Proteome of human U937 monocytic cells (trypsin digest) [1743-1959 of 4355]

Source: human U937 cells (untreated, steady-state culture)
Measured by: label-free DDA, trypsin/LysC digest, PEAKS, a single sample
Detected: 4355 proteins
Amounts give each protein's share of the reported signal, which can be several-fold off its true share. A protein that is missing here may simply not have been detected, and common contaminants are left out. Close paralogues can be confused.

Gene name,Protein,Share (ppm)
ACY1,Aminoacylase-1,42
MSH3,DNA mismatch repair protein Msh3,42
TAF15,TATA-binding protein-associated factor 2N,42
H3C1,Histone H3.1,42
CTSZ,Cathepsin Z,42
NLE1,Notchless protein homolog 1,42
MLEC,Malectin,42
SEC13,Protein SEC13 homolog,42
MORF4L1,Mortality factor 4-like protein 1,42
RCOR1,REST corepressor 1,42
SLC7A1,High affinity cationic amino acid transporter 1,42
IL18R1,Interleukin-18 receptor 1,42
WDR44,WD repeat-containing protein 44,42
DDX56,Probable ATP-dependent RNA helicase DDX56,41
SEH1L,Nucleoporin SEH1,41
BRK1,Protein BRICK1,41
LARP7,La-related protein 7,41
PICALM,Phosphatidylinositol-binding clathrin assembly protein,41
SLC35F6,Solute carrier family 35 member F6,41
PIGS,GPI-anchor transamidase component PIGS,41
TXNDC12,Thioredoxin domain-containing protein 12,41
TERF2IP,Telomeric repeat-binding factor 2-interacting protein 1,41
HMGCS1,"Hydroxymethylglutaryl-CoA synthase, cytoplasmic",41
SF3B4,Splicing factor 3B subunit 4,41
PDIA5,Protein disulfide-isomerase A5,41
SLC39A14,Metal cation symporter ZIP14,41
PSME4,Proteasome activator complex subunit 4,41
ACOT13,Acyl-coenzyme A thioesterase 13,41
HIBCH,"3-hydroxyisobutyryl-CoA hydrolase, mitochondrial",41
PSMD7,26S proteasome non-ATPase regulatory subunit 7,41
ANLN,Anillin,41
CUTA,Protein CutA,41
WBP11,WW domain-binding protein 11,41
CIP2A,Protein CIP2A,41
ABHD12,Lysophosphatidylserine lipase ABHD12,41
RFC5,Replication factor C subunit 5,41
PTMS,Parathymosin,41
DHX16,Pre-mRNA-splicing factor ATP-dependent RNA helicase DHX16,41
SUGP2,SURP and G-patch domain-containing protein 2,41
SYPL1,Synaptophysin-like protein 1,41
FYB1,FYN-binding protein 1,41
BLVRA,Biliverdin reductase A,40
RRP8,Ribosomal RNA-processing protein 8,40
HGS,Hepatocyte growth factor-regulated tyrosine kinase substrate,40
CMAS,N-acylneuraminate cytidylyltransferase,40
SMC6,Structural maintenance of chromosomes protein 6,40
COA3,"Cytochrome c oxidase assembly factor 3 homolog, mitochondrial",40
PLA2G4A,Cytosolic phospholipase A2,40
NUP50,Nuclear pore complex protein Nup50,40
CGGBP1,CGG triplet repeat-binding protein 1,40
CTCF,Transcriptional repressor CTCF,40
INTS3,Integrator complex subunit 3,40
PRPS2,Ribose-phosphate pyrophosphokinase 2,40
ARFGAP2,ADP-ribosylation factor GTPase-activating protein 2,40
POLD3,DNA polymerase delta subunit 3,40
RENBP,N-acylglucosamine 2-epimerase,40
PSME3IP1,PSME3-interacting protein,40
RNF113A,E3 ubiquitin-protein ligase RNF113A,40
MYO9B,Unconventional myosin-IXb,40
AURKB,Aurora kinase B,40
HECTD1,E3 ubiquitin-protein ligase HECTD1,40
POGZ,Pogo transposable element with ZNF domain,40
BABAM1,BRISC and BRCA1-A complex member 1,39
GATAD2A,Transcriptional repressor p66-alpha,39
MRPL15,Large ribosomal subunit protein uL15m,39
ASMTL,Probable bifunctional dTTP/UTP pyrophosphatase/methyltransferase protein,39
TRIM24,Transcription intermediary factor 1-alpha,39
STAG2,Cohesin subunit SA-2,39
VPS18,Vacuolar protein sorting-associated protein 18 homolog,39
SIGLEC5,Sialic acid-binding Ig-like lectin 5,39
TNS3,Tensin-3,39
CCDC9,Coiled-coil domain-containing protein 9,39
SKIC3,Superkiller complex protein 3,39
EIF2B2,Translation initiation factor eIF2B subunit beta,39
CSNK1A1,Casein kinase I isoform alpha,39
MRPL37,Large ribosomal subunit protein mL37,39
RALA,Ras-related protein Ral-A,39
UBE3A,Ubiquitin-protein ligase E3A,39
NUP205,Nuclear pore complex protein Nup205,38
PTRHD1,Putative peptidyl-tRNA hydrolase PTRHD1,38
ATM,Serine-protein kinase ATM,38
LIG3,DNA ligase 3,38
SDHB,"Succinate dehydrogenase [ubiquinone] iron-sulfur subunit, mitochondrial",38
VBP1,Prefoldin subunit 3,38
SPTLC1,Serine palmitoyltransferase 1,38
PTPRA,Receptor-type tyrosine-protein phosphatase alpha,38
NCOA5,Nuclear receptor coactivator 5,38
HCCS,Holocytochrome c-type synthase,38
IWS1,Protein IWS1 homolog,38
POGLUT1,Protein O-glucosyltransferase 1,38
CC2D1A,Coiled-coil and C2 domain-containing protein 1A,38
LANCL1,Glutathione S-transferase LANCL1,38
MRPL46,Large ribosomal subunit protein mL46,38
CDK5RAP3,CDK5 regulatory subunit-associated protein 3,38
MRPS18A,Large ribosomal subunit protein mL66,38
LARP1,La-related protein 1,38
CCDC47,PAT complex subunit CCDC47,38
KEAP1,Kelch-like ECH-associated protein 1,38
BUB1B,Mitotic checkpoint serine/threonine-protein kinase BUB1 beta,38
EMB,Embigin,38
COIL,Coilin,38
ACTL6A,Actin-like protein 6A,38
GNA13,Guanine nucleotide-binding protein subunit alpha-13,37
NDUFV3,"NADH dehydrogenase [ubiquinone] flavoprotein 3, mitochondrial",37
EPS15,Epidermal growth factor receptor substrate 15,37
PGP,Glycerol-3-phosphate phosphatase,37
FAM114A2,Protein FAM114A2,37
ZNF207,BUB3-interacting and GLEBS motif-containing protein ZNF207,37
ARID1B,AT-rich interactive domain-containing protein 1B,37
ABCB10,"ATP-binding cassette sub-family B member 10, mitochondrial",37
MIX23,Protein MIX23,37
GMDS,"GDP-mannose 4,6 dehydratase",37
MRPS34,Small ribosomal subunit protein mS34,37
LPXN,Leupaxin,37
EMG1,Ribosomal RNA small subunit methyltransferase NEP1,37
C2orf49,Ashwin,37
GMPPA,Mannose-1-phosphate guanylyltransferase regulatory subunit alpha,37
CHD1L,Chromodomain-helicase-DNA-binding protein 1-like,37
GEMIN4,Gem-associated protein 4,37
ARCN1,Coatomer subunit delta,37
TUBG1,Tubulin gamma-1 chain,36
PQBP1,Polyglutamine-binding protein 1,36
IPO11,Importin-11,36
FAM162A,Protein FAM162A,36
SCML2,Sex comb on midleg-like protein 2,36
SSBP3,Single-stranded DNA-binding protein 3,36
SELPLG,P-selectin glycoprotein ligand 1,36
DCAF13,DDB1- and CUL4-associated factor 13,36
FKBP2,Peptidyl-prolyl cis-trans isomerase FKBP2,36
AP3D1,AP-3 complex subunit delta-1,36
UBR7,Putative E3 ubiquitin-protein ligase UBR7,36
SHMT1,"Serine hydroxymethyltransferase, cytosolic",36
AKAP8L,A-kinase anchor protein 8-like,36
UFD1,Ubiquitin recognition factor in ER-associated degradation protein 1,36
NDC80,Kinetochore protein NDC80 homolog,36
WDR33,pre-mRNA 3' end processing protein WDR33,36
SMARCD2,SWI/SNF-related matrix-associated actin-dependent regulator of chromatin subfamily D member 2,36
PSMA7,Proteasome subunit alpha type-7,36
CRNKL1,Crooked neck-like protein 1,36
TBCD,Tubulin-specific chaperone D,36
NXF1,Nuclear RNA export factor 1,36
MRPL49,Large ribosomal subunit protein mL49,36
GNPDA1,Glucosamine-6-phosphate deaminase 1,36
PBXIP1,Pre-B-cell leukemia transcription factor-interacting protein 1,36
SCAF1,"Splicing factor, arginine/serine-rich 19",36
PPID,Peptidyl-prolyl cis-trans isomerase D,35
GAPDH,Glyceraldehyde-3-phosphate dehydrogenase,35
PPAN,Suppressor of SWI4 1 homolog,35
CTH,Cystathionine gamma-lyase,35
SNX12,Sorting nexin-12,35
GNG7,Guanine nucleotide-binding protein G(I)/G(S)/G(O) subunit gamma-7,35
BOD1L1,Biorientation of chromosomes in cell division protein 1-like 1,35
CCDC12,Coiled-coil domain-containing protein 12,35
NELFA,Negative elongation factor A,35
WDFY1,WD repeat and FYVE domain-containing protein 1,35
AP3S1,AP-3 complex subunit sigma-1,35
SYAP1,Synapse-associated protein 1,35
SRPK2,SRSF protein kinase 2,35
DENND3,DENN domain-containing protein 3,35
RAB3GAP1,Rab3 GTPase-activating protein catalytic subunit,35
FUCA1,Tissue alpha-L-fucosidase,35
THUMPD3,tRNA (guanine(6)-N(2))-methyltransferase THUMP3,35
CTU1,Cytoplasmic tRNA 2-thiolation protein 1,35
ARL6IP5,PRA1 family protein 3,35
NKTR,NK-tumor recognition protein,35
FERMT1,Fermitin family homolog 1,35
NDUFC2,NADH dehydrogenase [ubiquinone] 1 subunit C2,35
MRPL38,Large ribosomal subunit protein mL38,35
GNL1,Guanine nucleotide-binding protein-like 1,35
BCKDK,Branched-chain alpha-ketoacid dehydrogenase kinase,35
ZPR1,Zinc finger protein ZPR1,35
LEMD2,LEM domain-containing protein 2,35
CWF19L1,CWF19-like protein 1,34
NOTCH2,Neurogenic locus notch homolog protein 2,34
ZFP91,E3 ubiquitin-protein ligase ZFP91,34
GON7,EKC/KEOPS complex subunit GON7,34
STX12,Syntaxin-12,34
AATF,Protein AATF,34
ABCD1,ATP-binding cassette sub-family D member 1,34
PPIP5K2,Inositol hexakisphosphate and diphosphoinositol-pentakisphosphate kinase 2,34
GANAB,Neutral alpha-glucosidase AB,34
SUPT6H,Transcription elongation factor SPT6,34
TRNT1,"CCA tRNA nucleotidyltransferase 1, mitochondrial",34
MCRIP2,MAPK regulated corepressor interacting protein 2,34
ALDH6A1,"Methylmalonate-semialdehyde/malonate-semialdehyde dehydrogenase [acylating], mitochondrial",34
DIABLO,Diablo IAP-binding mitochondrial protein,34
URB2,Unhealthy ribosome biogenesis protein 2 homolog,34
EIF2B3,Translation initiation factor eIF2B subunit gamma,34
DERA,Deoxyribose-phosphate aldolase,34
KIFC1,Kinesin-like protein KIFC1,34
POLR2D,DNA-directed RNA polymerase II subunit RPB4,34
GRSF1,G-rich sequence factor 1,34
NOL8,Nucleolar protein 8,34
IMPA1,Inositol monophosphatase 1,34
STK26,Serine/threonine-protein kinase 26,34
GTF2H1,General transcription factor IIH subunit 1,34
GNG2,Guanine nucleotide-binding protein G(I)/G(S)/G(O) subunit gamma-2,34
PLRG1,Pleiotropic regulator 1,34
BRI3BP,BRI3-binding protein,33
PML,Protein PML,33
CHAF1A,Chromatin assembly factor 1 subunit A,33
SUGP1,SURP and G-patch domain-containing protein 1,33
STXBP2,Syntaxin-binding protein 2,33
GINS3,DNA replication complex GINS protein PSF3,33
LSM1,U6 snRNA-associated Sm-like protein LSm1,33
PPP1R18,Phostensin,33
YAF2,YY1-associated factor 2,33
WDHD1,WD repeat and HMG-box DNA-binding protein 1,33
HMGN5,High mobility group nucleosome-binding domain-containing protein 5,33
TXNDC17,Thioredoxin domain-containing protein 17,33
UFC1,Ubiquitin-fold modifier-conjugating enzyme 1,33
TIMMDC1,"Complex I assembly factor TIMMDC1, mitochondrial",33
MTA1,Metastasis-associated protein MTA1,33
UTP15,U3 small nucleolar RNA-associated protein 15 homolog,33
NDUFS3,"NADH dehydrogenase [ubiquinone] iron-sulfur protein 3, mitochondrial",33
AAK1,AP2-associated protein kinase 1,33
SUMO3,Small ubiquitin-related modifier 3,33